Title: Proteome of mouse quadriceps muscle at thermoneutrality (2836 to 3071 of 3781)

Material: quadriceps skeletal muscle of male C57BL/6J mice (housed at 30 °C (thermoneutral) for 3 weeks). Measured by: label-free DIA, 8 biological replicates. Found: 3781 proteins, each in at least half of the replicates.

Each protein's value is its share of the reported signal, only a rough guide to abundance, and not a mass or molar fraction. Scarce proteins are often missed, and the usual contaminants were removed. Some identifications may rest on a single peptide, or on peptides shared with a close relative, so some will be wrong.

2836. Lsm6 – U6 snRNA-associated Sm-like protein LSm6 [P62313] | 5.3 ppm
2837. Cds2 – Phosphatidate cytidylyltransferase 2 [Q99L43] | 5.3 ppm
2838. Fbln2 – Fibulin-2 [P37889] | 5.3 ppm, seen in 7 of 8
2839. Hbs1l – HBS1-like protein [Q69ZS7] | 5.3 ppm
2840. Ucp1 – Mitochondrial brown fat uncoupling protein 1 [P12242] | 5.3 ppm, seen in 7 of 8
2841. Cdk5 – Cyclin-dependent kinase 5 [P49615] | 5.3 ppm
2842. Api5 – Apoptosis inhibitor 5 [O35841] | 5.3 ppm
2843. Srrm2 – Serine/arginine repetitive matrix protein 2 [Q8BTI8] | 5.3 ppm
2844. Rbbp7 – Histone-binding protein RBBP7 [Q60973] | 5.3 ppm
2845. Septin9 – Septin-9 [Q80UG5] | 5.3 ppm
2846. Grwd1 – Glutamate-rich WD repeat-containing protein 1 [Q810D6] | 5.3 ppm
2847. Ubqln4 – Ubiquilin-4 [Q99NB8] | 5.3 ppm
2848. Arhgap1 – Rho GTPase-activating protein 1 [Q5FWK3] | 5.3 ppm, seen in 7 of 8
2849. Mrpl49 – Large ribosomal subunit protein mL49 [Q9CQ40] | 5.3 ppm
2850. Snx9 – Sorting nexin-9 [Q91VH2] | 5.3 ppm
2851. Mybbp1a – Myb-binding protein 1A [Q7TPV4] | 5.3 ppm
2852. Epn3 – Epsin-3 [Q91W69] | 5.3 ppm, seen in 5 of 8
2853. Retn – Resistin [Q99P87] | 5.3 ppm
2854. Nudt6 – Nucleoside diphosphate-linked moiety X motif 6 [Q8CH40] | 5.3 ppm
2855. Snrpd3 – Small nuclear ribonucleoprotein Sm D3 [P62320] | 5.3 ppm
2856. Npl – N-acetylneuraminate lyase [Q9DCJ9] | 5.3 ppm
2857. Ncstn – Nicastrin [P57716] | 5.3 ppm
2858. Abcf3 – ATP-binding cassette sub-family F member 3 [Q8K268] | 5.2 ppm
2859. Chd4 – Chromodomain-helicase-DNA-binding protein 4 [Q6PDQ2] | 5.2 ppm, seen in 7 of 8
2860. Nudt7 – Peroxisomal coenzyme A diphosphatase NUDT7 [Q99P30] | 5.2 ppm
2861. Cdkn1b – Cyclin-dependent kinase inhibitor 1B [P46414] | 5.2 ppm
2862. Obsl1 – Obscurin-like protein 1 [D3YYU8] | 5.2 ppm, seen in 7 of 8
2863. Chmp2b – Charged multivesicular body protein 2b [Q8BJF9] | 5.2 ppm
2864. Reep1 – Receptor expression-enhancing protein 1 [Q8BGH4] | 5.2 ppm
2865. Mapda – N6-Methyl-AMP deaminase [Q80SY6] | 5.2 ppm
2866. Clec10a – C-type lectin domain family 10 member A [P49300] | 5.2 ppm
2867. Ptp4a1 – Protein tyrosine phosphatase type IVA 1 [Q63739] | 5.2 ppm
2868. Arrb1 – Beta-arrestin-1 [Q8BWG8] | 5.2 ppm
2869. Dop1b – Protein DOP1B [Q3UHQ6] | 5.2 ppm, seen in 7 of 8
2870. Srsf6 – Serine/arginine-rich splicing factor 6 [Q3TWW8] | 5.2 ppm, seen in 7 of 8
2871. Ddx21 – Nucleolar RNA helicase 2 [Q9JIK5] | 5.2 ppm
2872. Arih2 – E3 ubiquitin-protein ligase ARIH2 [Q9Z1K6] | 5.2 ppm
2873. Fah – Fumarylacetoacetase [P35505] | 5.2 ppm, seen in 7 of 8
2874. Myo1b – Unconventional myosin-Ib [P46735] | 5.2 ppm
2875. Abhd12 – Lysophosphatidylserine lipase ABHD12 [Q99LR1] | 5.2 ppm
2876. Myg1 – MYG1 exonuclease [Q9JK81] | 5.2 ppm
2877. Mrps6 – Small ribosomal subunit protein bS6m [P58064] | 5.2 ppm, seen in 7 of 8
2878. Atp13a1 – Endoplasmic reticulum transmembrane helix translocase [Q9EPE9] | 5.2 ppm, seen in 7 of 8
2879. Rhot2 – Mitochondrial Rho GTPase 2 [Q8JZN7] | 5.2 ppm, seen in 7 of 8
2880. Zer1 – Protein zer-1 homolog [Q80ZJ6] | 5.1 ppm
2881. Spast – Spastin [Q9QYY8] | 5.1 ppm, seen in 7 of 8
2882. Tbc1d15 – TBC1 domain family member 15 [Q9CXF4] | 5.1 ppm
2883. Gns – N-acetylglucosamine-6-sulfatase [Q8BFR4] | 5.1 ppm
2884. Sae1 – SUMO-activating enzyme subunit 1 [Q9R1T2] | 5.1 ppm
2885. Luc7l2 – Putative RNA-binding protein Luc7-like 2 [Q7TNC4] | 5.1 ppm
2886. Trex1 – Three-prime repair exonuclease 1 [Q91XB0] | 5.1 ppm, seen in 7 of 8
2887. Islr – Immunoglobulin superfamily containing leucine-rich repeat protein [Q6GU68] | 5.1 ppm
2888. Mrpl44 – Large ribosomal subunit protein mL44 [Q9CY73] | 5.1 ppm, seen in 6 of 8
2889. Carhsp1 – Calcium-regulated heat stable protein 1 [Q9CR86] | 5.1 ppm
2890. Tm9sf3 – Transmembrane 9 superfamily member 3 [Q9ET30] | 5.1 ppm
2891. Serpine2 – Glia-derived nexin [Q07235] | 5.1 ppm
2892. Ltv1 – Protein LTV1 homolog [Q6NSQ7] | 5.1 ppm, seen in 5 of 8
2893. Bst2 – Bone marrow stromal antigen 2 [Q8R2Q8] | 5.1 ppm
2894. Dohh – Deoxyhypusine hydroxylase [Q99LN9] | 5.1 ppm, seen in 7 of 8
2895. P4ha1 – Prolyl 4-hydroxylase subunit alpha-1 [Q60715] | 5.1 ppm
2896. Spart – Spartin [Q8R1X6] | 5.1 ppm
2897. Inf2 – Inverted formin-2 [Q0GNC1] | 5.1 ppm
2898. Mrpl13 – Large ribosomal subunit protein uL13m [Q9D1P0] | 5.1 ppm
2899. Slc25a51 – Mitochondrial nicotinamide adenine dinucleotide transporter SLC25A51 [Q5HZI9] | 5.1 ppm, seen in 7 of 8
2900. Ccs – Copper chaperone for superoxide dismutase [Q9WU84] | 5.1 ppm
2901. Praf2 – PRA1 family protein 2 [Q9JIG8] | 5.1 ppm, seen in 5 of 8
2902. Smc3 – Structural maintenance of chromosomes protein 3 [Q9CW03] | 5.1 ppm, seen in 7 of 8
2903. Ccdc87 – Coiled-coil domain-containing protein 87 [Q8CDL9] | 5 ppm
2904. Znf207 – BUB3-interacting and GLEBS motif-containing protein ZNF207 [Q9JMD0] | 5 ppm
2905. Rasip1 – Ras-interacting protein 1 [Q3U0S6] | 5 ppm, seen in 7 of 8
2906. Gnpda1 – Glucosamine-6-phosphate deaminase 1 [O88958] | 5 ppm
2907. Aebp1 – Adipocyte enhancer-binding protein 1 [Q640N1] | 5 ppm
2908. Scfd1 – Sec1 family domain-containing protein 1 [Q8BRF7] | 5 ppm
2909. Ccdc51 – Mitochondrial potassium channel [Q3URS9] | 5 ppm, seen in 7 of 8
2910. Pgghg – Protein-glucosylgalactosylhydroxylysine glucosidase [Q8BP56] | 5 ppm
2911. Slc25a35 – Solute carrier family 25 member 35 [Q5SWT3] | 5 ppm, seen in 7 of 8
2912. Sult1a1 – Sulfotransferase 1A1 [P52840] | 5 ppm
2913. Dcaf7 – DDB1- and CUL4-associated factor 7 [P61963] | 5 ppm, seen in 6 of 8
2914. Hmbs – Porphobilinogen deaminase [P22907] | 5 ppm
2915. Tmod3 – Tropomodulin-3 [Q9JHJ0] | 5 ppm, seen in 7 of 8
2916. Elmod2 – ELMO domain-containing protein 2 [Q8BGF6] | 5 ppm
2917. Pex14 – Peroxisomal membrane protein PEX14 [Q9R0A0] | 5 ppm
2918. Lrrfip1 – Leucine-rich repeat flightless-interacting protein 1 [Q3UZ39] | 5 ppm, seen in 7 of 8
2919. Prpsap1 – Phosphoribosyl pyrophosphate synthase-associated protein 1 [Q9D0M1] | 5 ppm
2920. Pgm2 – Phosphopentomutase [Q7TSV4] | 5 ppm, seen in 7 of 8
2921. Cuedc1 – CUE domain-containing protein 1 [Q8R3V6] | 5 ppm, seen in 7 of 8
2922. Alkbh3 – Alpha-ketoglutarate-dependent dioxygenase alkB homolog 3 [Q8K1E6] | 4.9 ppm
2923. Atxn10 – Ataxin-10 [P28658] | 4.9 ppm
2924. Marchf5 – E3 ubiquitin-protein ligase MARCHF5 [Q3KNM2] | 4.9 ppm
2925. Pabpn1 – Polyadenylate-binding protein 2 [Q8CCS6] | 4.9 ppm, seen in 4 of 8
2926. Nucb2 – Nucleobindin-2 [P81117] | 4.9 ppm, seen in 7 of 8
2927. Upf1 – Regulator of nonsense transcripts 1 [Q9EPU0] | 4.9 ppm
2928. Lxn – Latexin [P70202] | 4.9 ppm, seen in 7 of 8
2929. Hexa – Beta-hexosaminidase subunit alpha [P29416] | 4.9 ppm
2930. Ears2 – Nondiscriminating glutamyl-tRNA synthetase EARS2, mitochondrial [Q9CXJ1] | 4.9 ppm, seen in 7 of 8
2931. Uqcc3 – Ubiquinol-cytochrome-c reductase complex assembly factor 3 [Q8K2T4] | 4.9 ppm
2932. Prodh – Proline dehydrogenase 1, mitochondrial [Q9WU79] | 4.9 ppm, seen in 6 of 8
2933. Uqcc1 – Ubiquinol-cytochrome c reductase complex assembly factor 1 [Q9CWU6] | 4.9 ppm
2934. Pspc1 – Paraspeckle component 1 [Q8R326] | 4.8 ppm, seen in 5 of 8
2935. Snw1 – SNW domain-containing protein 1 [Q9CSN1] | 4.8 ppm
2936. Atg7 – Ubiquitin-like modifier-activating enzyme ATG7 [Q9D906] | 4.8 ppm, seen in 7 of 8
2937. Usp19 – Ubiquitin carboxyl-terminal hydrolase 19 [Q3UJD6] | 4.8 ppm
2938. Cfp – Properdin [P11680] | 4.8 ppm
2939. FAM120A – Constitutive coactivator of PPAR-gamma-like protein 1 [Q6A0A9] | 4.8 ppm
2940. Dgat1 – Diacylglycerol O-acyltransferase 1 [Q9Z2A7] | 4.8 ppm, seen in 6 of 8
2941. Adam10 – Disintegrin and metalloproteinase domain-containing protein 10 [O35598] | 4.8 ppm, seen in 7 of 8
2942. Puf60 – Poly(U)-binding-splicing factor PUF60 [Q3UEB3] | 4.8 ppm
2943. Dtymk – Thymidylate kinase [P97930] | 4.8 ppm, seen in 7 of 8
2944. U2af1 – Splicing factor U2AF 35 kDa subunit [Q9D883] | 4.8 ppm, seen in 6 of 8
2945. Sec61a2 – Protein transport protein Sec61 subunit alpha isoform 2 [Q9JLR1] | 4.8 ppm
2946. Mknk1 – MAP kinase-interacting serine/threonine-protein kinase 1 [O08605] | 4.8 ppm
2947. Uaca – Uveal autoantigen with coiled-coil domains and ankyrin repeats [Q8CGB3] | 4.8 ppm
2948. Tstd3 – Thiosulfate sulfurtransferase/rhodanese-like domain-containing protein 3 [Q9D0B5] | 4.7 ppm, seen in 7 of 8
2949. P01631 – Ig kappa chain V-II region 26-10 | 4.7 ppm, seen in 7 of 8
2950. Mrps31 – Small ribosomal subunit protein mS31 [Q61733] | 4.7 ppm
2951. Stx8 – Syntaxin-8 [O88983] | 4.7 ppm
2952. Mrpl55 – Large ribosomal subunit protein mL55 [Q9CZ83] | 4.7 ppm
2953. Sh3glb2 – Endophilin-B2 [Q8R3V5] | 4.7 ppm
2954. Snrpc – U1 small nuclear ribonucleoprotein C [Q62241] | 4.7 ppm, seen in 7 of 8
2955. Sars2 – Serine--tRNA ligase, mitochondrial [Q9JJL8] | 4.6 ppm
2956. Fbxo3 – F-box only protein 3 [Q9DC63] | 4.6 ppm
2957. Sdf4 – 45 kDa calcium-binding protein [Q61112] | 4.6 ppm, seen in 7 of 8
2958. Rpa1 – Replication protein A 70 kDa DNA-binding subunit [Q8VEE4] | 4.6 ppm, seen in 7 of 8
2959. Eif2ak4 – eIF-2-alpha kinase GCN2 [Q9QZ05] | 4.6 ppm, seen in 7 of 8
2960. Rbm14 – RNA-binding protein 14 [Q8C2Q3] | 4.6 ppm
2961. C9 – Complement component C9 [P06683] | 4.6 ppm
2962. Arl1 – ADP-ribosylation factor-like protein 1 [P61211] | 4.6 ppm
2963. Cert1 – Ceramide transfer protein [Q9EQG9] | 4.6 ppm
2964. Itih5 – Inter-alpha-trypsin inhibitor heavy chain H5 [Q8BJD1] | 4.6 ppm
2965. Pcmtd1 – Protein-L-isoaspartate O-methyltransferase domain-containing protein 1 [P59913] | 4.6 ppm
2966. Skt – Sickle tail protein [A2AQ25] | 4.6 ppm, seen in 7 of 8
2967. Bclaf1 – Bcl-2-associated transcription factor 1 [Q8K019] | 4.6 ppm, seen in 6 of 8
2968. Sec16a – Protein transport protein Sec16A [E9QAT4] | 4.6 ppm, seen in 7 of 8
2969. Oxa1l – Mitochondrial inner membrane protein OXA1L [Q8BGA9] | 4.6 ppm
2970. Pou3f1/Pou3f2/Pou3f3/… – POU domain, class 3, transcription factor 1 [P21952] | 4.6 ppm, seen in 5 of 8
2971. Tor1aip2 – Torsin-1A-interacting protein 2 [Q8BYU6] | 4.6 ppm
2972. Ubr1 – E3 ubiquitin-protein ligase UBR1 [O70481] | 4.6 ppm
2973. Otud4 – OTU domain-containing protein 4 [B2RRE7] | 4.6 ppm, seen in 7 of 8
2974. Ltbp4 – Latent-transforming growth factor beta-binding protein 4 [Q8K4G1] | 4.5 ppm, seen in 7 of 8
2975. Smarcc2 – SWI/SNF complex subunit SMARCC2 [Q6PDG5] | 4.5 ppm
2976. Styxl2 – Serine/threonine/tyrosine-interacting-like protein 2 [Q148W8] | 4.5 ppm, seen in 7 of 8
2977. Mmaa – Methylmalonic aciduria type A homolog, mitochondrial [Q8C7H1] | 4.5 ppm, seen in 7 of 8
2978. Pitpnb – Phosphatidylinositol transfer protein beta isoform [P53811] | 4.5 ppm
2979. Tmem126b – Complex I assembly factor TMEM126B, mitochondrial [Q9D1R1] | 4.5 ppm, seen in 6 of 8
2980. Wdr82 – WD repeat-containing protein 82 [Q8BFQ4] | 4.5 ppm
2981. Aars2 – Alanine--tRNA ligase, mitochondrial [Q14CH7] | 4.5 ppm
2982. Selenoo – Protein adenylyltransferase SelO, mitochondrial [Q9DBC0] | 4.5 ppm
2983. Mrpl4 – Large ribosomal subunit protein uL4m [Q9DCU6] | 4.5 ppm
2984. Hk1 – Hexokinase-1 [P17710] | 4.5 ppm, seen in 7 of 8
2985. Osbpl10 – Oxysterol-binding protein-related protein 10 [S4R1M9] | 4.5 ppm
2986. Cd93 – Complement component C1q receptor [O89103] | 4.5 ppm, seen in 7 of 8
2987. Gtf2i – General transcription factor II-I [Q9ESZ8] | 4.5 ppm
2988. Stx17 – Syntaxin-17 [Q9D0I4] | 4.5 ppm
2989. Stk38l – Serine/threonine-protein kinase 38-like [Q7TSE6] | 4.5 ppm
2990. Pigk – GPI-anchor transamidase [Q9CXY9] | 4.5 ppm
2991. Pfn4 – Profilin-4 [Q9D6I3] | 4.5 ppm, seen in 6 of 8
2992. Tpsb2 – Tryptase beta-2 [P21845] | 4.5 ppm, seen in 7 of 8
2993. Fem1aa – Protein fem-1 homolog A-A [Q9Z2G1] | 4.5 ppm
2994. Ablim1 – Actin-binding LIM protein 1 [Q8K4G5] | 4.5 ppm
2995. Coa3 – Cytochrome c oxidase assembly factor 3 homolog, mitochondrial [Q9D2R6] | 4.5 ppm, seen in 6 of 8
2996. Inpp1 – Inositol polyphosphate 1-phosphatase [P49442] | 4.5 ppm, seen in 7 of 8
2997. Fam234a – Protein FAM234A [Q8C0Z1] | 4.5 ppm
2998. Plgrkt – Plasminogen receptor (KT) [Q9D3P8] | 4.4 ppm, seen in 6 of 8
2999. Fbxo7 – F-box only protein 7 [Q3U7U3] | 4.4 ppm, seen in 7 of 8
3000. Slk – STE20-like serine/threonine-protein kinase [O54988] | 4.4 ppm, seen in 7 of 8
3001. Tmtc3 – Protein O-mannosyl-transferase TMTC3 [Q8BRH0] | 4.4 ppm
3002. Tor1b – Torsin-1B [Q9ER41] | 4.4 ppm
3003. Rpl37a – Large ribosomal subunit protein eL43 [P61514] | 4.4 ppm
3004. Nfic – Nuclear factor 1 C-type [P70255] | 4.4 ppm
3005. Tdrp – Testis development-related protein [Q8C5P7] | 4.4 ppm, seen in 6 of 8
3006. Cryl1 – Lambda-crystallin homolog [Q99KP3] | 4.4 ppm, seen in 7 of 8
3007. Pfkp – ATP-dependent 6-phosphofructokinase, platelet type [Q9WUA3] | 4.4 ppm, seen in 7 of 8
3008. Ctdnep1 – CTD nuclear envelope phosphatase 1 [Q3TP92] | 4.4 ppm, seen in 6 of 8
3009. Chchd6 – MICOS complex subunit Mic25 [Q91VN4] | 4.4 ppm, seen in 7 of 8
3010. Pithd1 – PITH domain-containing protein 1 [Q8BWR2] | 4.4 ppm
3011. ODAD3 – Outer dynein arm-docking complex subunit 3 [Q8BSN3] | 4.4 ppm, seen in 7 of 8
3012. Tbcd – Tubulin-specific chaperone D [Q8BYA0] | 4.4 ppm, seen in 7 of 8
3013. Serpind1 – Heparin cofactor 2 [P49182] | 4.4 ppm
3014. Lrrc14b – Leucine-rich repeat-containing protein 14B [Q3UJB3] | 4.4 ppm, seen in 7 of 8
3015. Ak4 – Adenylate kinase 4, mitochondrial [Q9WUR9] | 4.4 ppm
3016. Kcnma1 – Calcium-activated potassium channel subunit alpha-1 [Q08460] | 4.4 ppm, seen in 7 of 8
3017. Syne2 – Nesprin-2 [Q6ZWQ0] | 4.3 ppm
3018. Scrib – Protein scribble homolog [Q80U72] | 4.3 ppm
3019. Ubl4a – Ubiquitin-like protein 4A [P21126] | 4.3 ppm, seen in 7 of 8
3020. Uba5 – Ubiquitin-like modifier-activating enzyme 5 [Q8VE47] | 4.3 ppm
3021. Xrcc6 – X-ray repair cross-complementing protein 6 [P23475] | 4.3 ppm, seen in 7 of 8
3022. Fkbp9 – Peptidyl-prolyl cis-trans isomerase FKBP9 [Q9Z247] | 4.3 ppm
3023. Comtd1 – Catechol O-methyltransferase domain-containing protein 1 [Q8BIG7] | 4.3 ppm, seen in 7 of 8
3024. Vps13a – Intermembrane lipid transfer protein VPS13A [Q5H8C4] | 4.3 ppm
3025. Skic3 – Superkiller complex protein 3 [F8VPK0] | 4.3 ppm
3026. Nt5c3b – 7-methylguanosine phosphate-specific 5'-nucleotidase [Q3UFY7] | 4.3 ppm
3027. Gpld1 – Phosphatidylinositol-glycan-specific phospholipase D [O70362] | 4.3 ppm, seen in 7 of 8
3028. Tspo – Translocator protein [P50637] | 4.3 ppm
3029. Tefm – Transcription elongation factor, mitochondrial [Q5SSK3] | 4.3 ppm
3030. Cystm1 – Cysteine-rich and transmembrane domain-containing protein 1 [Q8K353] | 4.3 ppm
3031. Tmem233 – Transmembrane protein 233 [D3Z1U7] | 4.3 ppm
3032. Rilpl1 – RILP-like protein 1 [Q9JJC6] | 4.3 ppm
3033. Ahcyl2 – Putative adenosylhomocysteinase 3 [Q68FL4] | 4.3 ppm
3034. Ppih – Peptidyl-prolyl cis-trans isomerase H [Q9D868] | 4.3 ppm, seen in 7 of 8
3035. Abcc4 – ATP-binding cassette sub-family C member 4 [E9Q236] | 4.3 ppm
3036. Supv3l1 – ATP-dependent RNA helicase SUPV3L1, mitochondrial [Q80YD1] | 4.3 ppm, seen in 7 of 8
3037. Emp3 – Epithelial membrane protein 3 [O35912] | 4.3 ppm
3038. Prkcd/Prkcq – Protein kinase C delta type [P28867] | 4.2 ppm
3039. Rnf14 – E3 ubiquitin-protein ligase RNF14 [Q9JI90] | 4.2 ppm
3040. Dnase1l1 – Deoxyribonuclease-1-like 1 [Q9D7J6] | 4.2 ppm
3041. Bnip3 – BCL2/adenovirus E1B 19 kDa protein-interacting protein 3 [O55003] | 4.2 ppm
3042. Galt – Galactose-1-phosphate uridylyltransferase [Q03249] | 4.2 ppm
3043. Gbp2 – Guanylate-binding protein 2 [Q9Z0E6] | 4.2 ppm, seen in 6 of 8
3044. Slc30a9 – Proton-coupled zinc antiporter SLC30A9, mitochondrial [Q5IRJ6] | 4.2 ppm, seen in 7 of 8
3045. Pcbd2 – Pterin-4-alpha-carbinolamine dehydratase 2 [Q9CZL5] | 4.2 ppm
3046. Psmf1 – Proteasome inhibitor PI31 subunit [Q8BHL8] | 4.2 ppm
3047. Trim25 – E3 ubiquitin/ISG15 ligase TRIM25 [Q61510] | 4.1 ppm, seen in 6 of 8
3048. Mfn2 – Mitofusin-2 [Q80U63] | 4.1 ppm, seen in 7 of 8
3049. Sec31b – Protein transport protein Sec31B [Q3TZ89] | 4.1 ppm
3050. Tmlhe – Trimethyllysine dioxygenase, mitochondrial [Q91ZE0] | 4.1 ppm
3051. Pgpep1 – Pyroglutamyl-peptidase 1 [Q9ESW8] | 4.1 ppm, seen in 7 of 8
3052. Trim16 – Tripartite motif-containing protein 16 [Q99PP9] | 4.1 ppm
3053. Ndufaf7 – Protein arginine methyltransferase NDUFAF7, mitochondrial [Q9CWG8] | 4.1 ppm, seen in 6 of 8
3054. Scfd2 – Sec1 family domain-containing protein 2 [Q8BTY8] | 4.1 ppm, seen in 7 of 8
3055. Cyfip1 – Cytoplasmic FMR1-interacting protein 1 [Q7TMB8] | 4.1 ppm
3056. Tsc22d2/Tsc22d1/Tsc22d3 – TSC22 domain family protein 2 [E9Q7M2] | 4.1 ppm
3057. Tns2 – Tensin-2 [Q8CGB6] | 4.1 ppm, seen in 7 of 8
3058. Nde1 – Nuclear distribution protein nudE homolog 1 [Q9CZA6] | 4.1 ppm, seen in 7 of 8
3059. Dctn4 – Dynactin subunit 4 [Q8CBY8] | 4.1 ppm
3060. Znf106 – Zinc finger protein 106 [O88466] | 4.1 ppm
3061. Snrpd1 – Small nuclear ribonucleoprotein Sm D1 [P62315] | 4.1 ppm
3062. Dcaf11 – DDB1- and CUL4-associated factor 11 [Q91VU6] | 4.1 ppm, seen in 6 of 8
3063. Acin1 – Apoptotic chromatin condensation inducer in the nucleus [Q9JIX8] | 4.1 ppm, seen in 6 of 8
3064. Letmd1 – LETM1 domain-containing protein 1 [Q924L1] | 4.1 ppm, seen in 7 of 8
3065. Mkrn2 – E3 ubiquitin-protein ligase makorin-2 [Q9ERV1] | 4.1 ppm
3066. Psme3 – Proteasome activator complex subunit 3 [P61290] | 4.1 ppm
3067. Cmas – N-acylneuraminate cytidylyltransferase [Q99KK2] | 4 ppm, seen in 7 of 8
3068. Gosr2 – Golgi SNAP receptor complex member 2 [O35166] | 4 ppm, seen in 7 of 8
3069. Cps1 – Carbamoyl-phosphate synthase [ammonia], mitochondrial [Q8C196] | 4 ppm
3070. Galk1 – Galactokinase [Q9R0N0] | 4 ppm, seen in 7 of 8
3071. Cox7a2l – Cytochrome c oxidase subunit 7A2-like, mitochondrial [Q61387] | 4 ppm, seen in 7 of 8